# NmrA-like domain-containing protein (NCU12152), Neurospora crassa

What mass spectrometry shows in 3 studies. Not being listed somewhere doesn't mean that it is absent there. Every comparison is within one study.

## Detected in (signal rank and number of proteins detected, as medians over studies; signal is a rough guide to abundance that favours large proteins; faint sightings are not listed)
mycelium — rank 1200 of 3600 (1 study)
conidia — rank 1500 of 3600 (1 study)
cultured cells — rank 1700 of 3200 (2 studies, 1600 to 1700)